## UCHL1 (Ubiquitin carboxyl-terminal hydrolase isozyme L1), Homo sapiens (entries 1 to 253 of 1014)

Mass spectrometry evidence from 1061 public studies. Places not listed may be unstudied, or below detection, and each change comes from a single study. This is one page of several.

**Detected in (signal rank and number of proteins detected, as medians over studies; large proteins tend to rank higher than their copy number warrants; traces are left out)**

2-cell embryo; rank 1 of 6100 (1 study)
germinal vesicle oocytes; rank 1 of 6000 (1 study)
blastocyst; rank 1 of 5800 (1 study)
differentiated neurons; rank 3 of 3200 (1 study)
neurons; rank 9 of 5800 (1 study)
motor cortex; rank 7 of 3000 (1 study)
iPSC-derived midbrain dopaminergic neurons; rank 10 of 6800 (2 studies, 8 to 13)
double-positive cells; rank 11 of 5800 (1 study)
iPSC-derived dopaminergic neurons; rank 16 of 8800 (1 study)
oocytes; rank 8 of 1900 (1 study)
amygdala; rank 8 of 1700 (1 study)
Huh7 cells (Homo sapiens with Zika virus); rank 11 of 1800 (1 study)
induced neurons; rank 23 of 5900 (5 studies, 18 to 1200)
CA1 region of hippocampus; rank 23 of 5300 (1 study)
perirhinal cortex; rank 23 of 4900 (1 study)
Huh7 cells (Homo sapiens with Poliovirus); rank 15 of 1800 (1 study)
hippocampus; rank 24 of 4100 (4 studies, 10 to 34)
IMR-32 cells; rank 22 of 3200 (1 study)
QBI-293 cells; rank 34 of 7000 (1 study)
SK-N-BE(2)-C cells; rank 29 of 4700 (1 study)
temporal lobe; rank 26 of 3800 (1 study)
A549-ACE2 cells (Homo sapiens with Severe acute respiratory syndrome-related coronavirus); rank 32 of 5700 (1 study)
Huh7 cells (Homo sapiens with Dengue virus); rank 19 of 1800 (1 study)
SaOS-2 cells; rank 39 of 7000 (1 study)
frontal cortex; rank 28 of 3500 (6 studies, 20 to 69)
cortical neurons; rank 22 of 2200 (1 study)
middle temporal gyrus; rank 27 of 3200 (1 study)
pheochromocytoma cells; rank 30 of 3600 (1 study)
HEK293 Flp-In cells; rank 46 of 8400 (1 study)
sensorimotor cortex; rank 29 of 3200 (1 study)
temporal cortex; rank 36 of 4800 (2 studies, 16 to 56)
prefrontal cortex; rank 22 of 1600 (3 studies, 18 to 86)
BE(2)-C cells; rank 42 of 5400 (2 studies, 39 to 44)
dorsolateral prefrontal cortex; rank 30 of 2800 (1 study)
DU145 cells; rank 45 of 6200 (2 studies, 32 to 58)
entorhinal cortex; rank 40 of 4800 (1 study)
testicular peritubular cells; rank 30 of 2600 (2 studies, 24 to 36)
SK-N-BE(2) cells; rank 48 of 6600 (2 studies, 31 to 66)
ECRF24 cells; rank 35 of 3300 (1 study)
MM.1S cells; rank 45 of 5400 (7 studies, 32 to 470)
NCI-H660 cells; rank 61 of 9500 (1 study)
Flp-In 293 cells; rank 55 of 7700 (1 study)
H460 cells; rank 36 of 3000 (1 study)
cardiac endothelial cells; rank 61 of 8400 (1 study)
SH-SY5Y cells; rank 56 of 7100 (16 studies, middle half 39 to 130)
H4 cells; rank 49 of 5100 (1 study)
neuroepithelial stem cells; rank 39 of 3200 (1 study)
substantia nigra; rank 39 of 3200 (4 studies, 11 to 73)
SU-DIPGXIII cells; rank 36 of 2600 (1 study)
HMy2.C1R cells; rank 62 of 7700 (1 study)
WaGa cells (Homo sapiens with Merkel cell polyomavirus); rank 46 of 4200 (1 study)
cerebral cortex; rank 48 of 4600 (6 studies, 29 to 170)
paraganglioma; rank 42 of 3500 (1 study)
MKL-1 cells (Homo sapiens with Merkel cell polyomavirus); rank 45 of 3900 (1 study)
parietal cortex; rank 44 of 3700 (1 study)
NB1 cells; rank 66 of 8300 (2 studies, 62 to 71)
differentiated neural progenitor cells; rank 57 of 5900 (1 study)
hESC-derived organoids; rank 63 of 7200 (1 study)
cancer-associated fibroblasts; rank 61 of 6700 (2 studies, 21 to 100)
kidney endothelial cells; rank 70 of 8500 (1 study)
glioma stem cells; rank 68 of 7000 (3 studies, 67 to 78)
NCI-H838 cells; rank 46 of 3100 (1 study)
differentiated SH-SY5Y cells; rank 30 of 1300 (1 study)
blood outgrowth endothelial cells; rank 76 of 8300 (1 study)
medulla oblongata; rank 45 of 2900 (1 study)
brain organoids (Homo sapiens with Oropouche virus); rank 61 of 5200 (1 study)
iPSC-derived myoblasts; rank 66 of 5700 (1 study)
pluripotent stem cell-derived neurons; rank 57 of 4100 (1 study)
occipital cortex; rank 56 of 3800 (1 study)
liver endothelial cells; rank 87 of 8400 (1 study)
A1847 cells; rank 63 of 4400 (1 study)
SK-N-SH cells (Homo sapiens with Severe acute respiratory syndrome coronavirus 2); rank 65 of 4600 (1 study)
BJ-5ta cells; rank 77 of 6400 (1 study)
KGN cells; rank 62 of 4100 (3 studies, 50 to 69)
HK-2 cells (Homo sapiens with Severe acute respiratory syndrome coronavirus 2); rank 64 of 4300 (1 study)
SK-N-BE(2) cells (Homo sapiens with Human alphaherpesvirus 3); rank 74 of 5600 (1 study)
Caki-2 cells; rank 46 of 2100 (2 studies, 44 to 48)
white matter; rank 46 of 2000 (6 studies, 29 to 64)
NBL-S cells; rank 64 of 3900 (1 study)
OVCAR-8 cells; rank 80 of 6000 (3 studies, 46 to 130)
H226 cells; rank 58 of 3100 (1 study)
PeTa cells; rank 63 of 3700 (1 study)
OVCAR-3 cells; rank 90 of 7300 (3 studies, 74 to 680)
premotor cortex; rank 64 of 3700 (1 study)
WI-38 cells; rank 53 of 2500 (1 study)
HD-MB03 cells; rank 70 of 4300 (2 studies, 46 to 93)
lung endothelial cells; rank 98 of 8500 (1 study)
hTERT RPE-1 cells; rank 90 of 7100 (3 studies, 34 to 120)
brainstem; rank 68 of 4000 (1 study)
H1299 cells; rank 92 of 7300 (3 studies, 67 to 120)
cytotrophoblast progenitor cells; rank 59 of 2900 (1 study)
cortical organoids; rank 76 of 4800 (5 studies, 31 to 110)
diffuse intrinsic pontine glioma cells; rank 56 of 2600 (1 study)
U251 cells; rank 82 of 5400 (3 studies, 58 to 130)
Hs68 cells; rank 38 of 1200 (1 study)
UMRC-2 cells; rank 55 of 2400 (1 study)
TT cells; rank 100 of 8100 (1 study)
hippocampal graft (Homo sapiens with Mus musculus); rank 100 of 7600 (1 study)
iPSC-derived cardiomyocyte differentiation culture; rank 78 of 4400 (1 study)
endothelial colony forming cells; rank 110 of 8300 (1 study)
telencephalic organoids; rank 91 of 5900 (1 study)
Merkel cell carcinoma xenograft tumor (Homo sapiens with Mus musculus); rank 120 of 11000 (1 study)
H9 embryonic stem cells; rank 81 of 4600 (1 study)
LN-18 cells; rank 58 of 2300 (1 study)
LGG275 astrocytoma cells; rank 91 of 5300 (1 study)
cholangiocytes; rank 110 of 7500 (1 study)
T-REx-293 cells; rank 110 of 7100 (2 studies, 76 to 140)
Caki-1 cells; rank 61 of 2300 (2 studies, 47 to 75)
iPSC-derived neurons; rank 100 of 6800 (6 studies, 42 to 2400)
NLF cells; rank 77 of 3600 (1 study)
cerebellum; rank 79 of 3700 (5 studies, 68 to 120)
olfactory bulb; rank 72 of 3000 (2 studies, 38 to 110)
NT2 cells; rank 100 of 6100 (2 studies, 90 to 120)
pericytes (Homo sapiens with Severe acute respiratory syndrome coronavirus 2); rank 110 of 6500 (1 study)
A549 cells (Homo sapiens with Influenza B virus); rank 98 of 5300 (1 study)
ReN-derived astrocytes; rank 65 of 2300 (1 study)
H1688 cells; rank 63 of 2200 (1 study)
BLM cells; rank 120 of 7700 (1 study)
lens; rank 40 of 880 (2 studies, 23 to 58)
brain; rank 85 of 3800 (7 studies, 28 to 200)
KMS-34 cells; rank 94 of 4700 (1 study)
brain endothelial cells; rank 130 of 8500 (1 study)
astrocytes; rank 87 of 4000 (3 studies, 36 to 420)
glioblastoma primary cells; rank 79 of 3200 (1 study)
dentate gyrus; rank 99 of 4900 (1 study)
Ramos cells; rank 110 of 5500 (4 studies, 89 to 130)
HFF-1 cells; rank 98 of 4700 (4 studies, 77 to 390)
pancreatic β-like cell spheroids; rank 70 of 2400 (1 study)
pericytes (Homo sapiens with Human immunodeficiency virus 1 with Severe acute respiratory syndrome coronavirus 2); rank 120 of 6500 (1 study)
kidney tubular epithelial cells; rank 140 of 9200 (1 study)
meibomian gland carcinoma cells; rank 91 of 3800 (1 study)
HAP1 cells; rank 130 of 7000 (12 studies, middle half 99 to 250)
high-grade glioma; rank 88 of 3500 (2 studies, 77 to 100)
MRC-5 cells (Homo sapiens with Simian adenovirus Y25 with Severe acute respiratory syndrome coronavirus 2); rank 120 of 5900 (1 study)
DAOY cells; rank 120 of 5900 (2 studies, 56 to 180)
frontal lobe; rank 87 of 3000 (1 study)
LX-2 cells; rank 140 of 7300 (2 studies, 58 to 220)
MRC-5 cells; rank 96 of 3500 (3 studies, 81 to 160)
Huh-7 Lunet cells; rank 84 of 2700 (1 study)
medulloblastoma; rank 140 of 7700 (2 studies, 130 to 160)
A549 cells; rank 130 of 6200 (33 studies, middle half 69 to 230)
Expi293F cells; rank 97 of 3400 (1 study)
OV81.2 cells; rank 140 of 7200 (1 study)
brainstem organoids; rank 92 of 3000 (1 study)
HFF-1 cells (Homo sapiens with Monkeypox virus); rank 93 of 3000 (1 study)
cerebellar white matter; rank 51 of 890 (1 study)
HEK293A cells; rank 110 of 4400 (1 study)
293T cells (Homo sapiens with Severe acute respiratory syndrome coronavirus 2); rank 150 of 7600 (1 study)
fibroblasts (Homo sapiens with human cytomegalovirus); rank 140 of 6600 (1 study)
A549 cells (Homo sapiens with Severe acute respiratory syndrome coronavirus 2); rank 110 of 4100 (4 studies, 91 to 230)
amniotic fluid cells; rank 96 of 2700 (1 study)
medulloblastoma tumor; rank 170 of 8300 (1 study)
HCA2 fibroblasts; rank 82 of 2000 (1 study)
spinal cord; rank 53 of 820 (1 study)
pancreatic stellate cells; rank 96 of 2600 (2 studies, 21 to 170)
aortic smooth muscle cells; rank 140 of 5300 (1 study)
neural stem cell spheroids; rank 97 of 2600 (1 study)
subplate; rank 55 of 830 (1 study)
RPTEC/TERT1 cells; rank 110 of 3300 (2 studies, 98 to 120)
glioblastoma tumor; rank 110 of 3100 (1 study)
induced pluripotent stem cells; rank 160 of 7000 (20 studies, middle half 91 to 360)
KURAMOCHI cells; rank 140 of 5100 (1 study)
CaOV3 cells; rank 140 of 5000 (1 study)
cultured adipocytes; rank 150 of 6000 (1 study)
trophectoderm stem cells; rank 110 of 3000 (1 study)
fibroblasts (Homo sapiens with Murine respirovirus); rank 180 of 7300 (1 study)
cerebral organoids; rank 150 of 5400 (9 studies, middle half 37 to 170)
143B cells; rank 140 of 4500 (1 study)
dental pulp stem cells; rank 140 of 4400 (1 study)
2102Ep cells; rank 120 of 3200 (1 study)
CHP-212 cells; rank 94 of 1900 (1 study)
LUHMES cells; rank 150 of 4700 (2 studies, 140 to 160)
U-87 MG cells; rank 160 of 5200 (4 studies, 34 to 490)
1321N1 cells; rank 220 of 11000 (1 study)
PANC-1 and stellate cell co-culture; rank 100 of 2200 (1 study)
valve interstitial cells; rank 190 of 7600 (1 study)
coronary artery endothelial cells; rank 150 of 4700 (3 studies, 59 to 250)
cerebellar cortex; rank 76 of 1100 (2 studies, 42 to 110)
patient-derived glioblastoma cells; rank 140 of 4100 (1 study)
HEK293 cells; rank 170 of 5500 (52 studies, middle half 96 to 260)
glioblastoma; rank 130 of 3400 (8 studies, middle half 85 to 390)
neural progenitor cells; rank 170 of 5700 (5 studies, 30 to 240)
DKFZ-BT66 cells; rank 180 of 5700 (1 study)
cortical plate; rank 120 of 2600 (1 study)
RPE1 cells; rank 130 of 3000 (6 studies, 49 to 480)
granulosa cells; rank 150 of 4000 (4 studies, 96 to 200)
mesangial cells; rank 200 of 6800 (1 study)
HEK293T cells (Homo sapiens with Severe acute respiratory syndrome coronavirus 2); rank 170 of 5200 (1 study)
SNU-475 cells; rank 76 of 1000 (1 study)
MAST109 cells; rank 220 of 8700 (1 study)
iPSC-derived cortical neurons; rank 180 of 5500 (2 studies, 48 to 300)
KCNR cells; rank 230 of 8700 (1 study)
293T cells; rank 180 of 5400 (2 studies, 160 to 200)
peripheral nerve; rank 52 of 450 (1 study)
HUVEC; rank 190 of 6000 (7 studies, 37 to 2000)
RD cells; rank 220 of 7700 (2 studies, 180 to 260)
stem cell-derived islets; rank 170 of 4700 (1 study)
Purkinje cells; rank 140 of 3400 (1 study)
HFFF-TERT fibroblasts; rank 210 of 6900 (2 studies, 180 to 240)
H1792 cells; rank 130 of 2900 (1 study)
ARPE-19 cells; rank 230 of 8300 (1 study)
NIH:OVCAR-3 cells; rank 180 of 4900 (1 study)
SK-MEL-147 cells; rank 230 of 8000 (1 study)
PNT1A cells; rank 190 of 5300 (1 study)
striatum; rank 75 of 840 (1 study)
JHOC-5 cells; rank 210 of 6900 (2 studies, 200 to 230)
COR-L24 cells; rank 240 of 8500 (1 study)
choroid plexus organoids; rank 210 of 6300 (1 study)
A549-ACE2 cells (Homo sapiens with Severe acute respiratory syndrome coronavirus 2); rank 200 of 5700 (3 studies, 28 to 420)
WPMY-1 cells; rank 150 of 3100 (1 study)
A549-ACE2 cells; rank 200 of 5700 (3 studies, 29 to 470)
MDA-MB-436 cells; rank 110 of 1600 (1 study)
hepatic stellate cells; rank 220 of 6400 (1 study)
HFFF-TERT fibroblasts (Homo sapiens with Vaccinia virus); rank 230 of 6900 (2 studies, 200 to 250)
NCI-H2030 cells; rank 200 of 5600 (2 studies, 170 to 240)
pericytes; rank 220 of 6500 (1 study)
Huh7 cells (Homo sapiens with SARS coronavirus); rank 220 of 6500 (1 study)
myoblasts; rank 160 of 3400 (1 study)
pluripotent stem cells; rank 210 of 5600 (1 study)
brain parenchyma; rank 66 of 570 (1 study)
pancreatic islets; rank 190 of 4700 (3 studies, 41 to 2800)
neuroblastoma cells; rank 110 of 1600 (3 studies, 58 to 110)
foreskin fibroblasts; rank 150 of 3000 (3 studies, 94 to 1100)
Ewing sarcoma xenograft tumors (Homo sapiens with Mus musculus); rank 210 of 5600 (1 study)
retina; rank 180 of 4100 (2 studies, 180 to 190)
IMR-90 cells; rank 250 of 7500 (1 study)
ES-2 cells; rank 200 of 4800 (1 study)
ChiPS4 cells; rank 180 of 3900 (1 study)
SK-N-SH cells (Homo sapiens with West Nile virus); rank 170 of 3200 (1 study)
OCI-Ly1 cells; rank 270 of 7900 (1 study)
pancreatic neuroendocrine neoplasm; rank 250 of 7000 (1 study)
SK-N-SH cells (Homo sapiens with Japanese encephalitis virus); rank 170 of 3200 (1 study)
LPS141 cells; rank 250 of 6600 (1 study)
synovial fibroblasts; rank 190 of 4100 (2 studies, 99 to 290)
HFE cells; rank 120 of 1700 (1 study)
HCC38 cells; rank 95 of 960 (1 study)
C1R cells; rank 150 of 2200 (1 study)
AMO-1 cells; rank 200 of 3900 (2 studies, 150 to 250)
skin fibroblasts; rank 200 of 4100 (9 studies, middle half 130 to 520)
SK-N-SH cells; rank 180 of 3300 (1 study)
aortic endothelial cells; rank 250 of 6100 (2 studies, 150 to 350)
Mast97 cells; rank 300 of 8700 (1 study)
NT2-D1 cells; rank 220 of 4800 (1 study)
A549 cells (Homo sapiens with Simian adenovirus Y25 with Severe acute respiratory syndrome coronavirus 2); rank 260 of 6400 (1 study)
embryonic stem cells; rank 270 of 7100 (6 studies, 34 to 930)
iPSC-derived astrocytes (Homo sapiens with JC polyomavirus); rank 290 of 7600 (1 study)
umbilical vein endothelial cells; rank 220 of 4100 (6 studies, 44 to 290)
D283 Med cells; rank 330 of 9600 (1 study)
HFFF2 cells; rank 280 of 6700 (1 study)
myoblasts (Homo sapiens with Zika virus); rank 200 of 3300 (1 study)
neural stem cells; rank 320 of 8400 (2 studies, 310 to 320)
Huh7 xenograft tumor (Homo sapiens with Mus musculus); rank 230 of 4400 (1 study)
iPSC-derived neural cells; rank 320 of 8300 (1 study)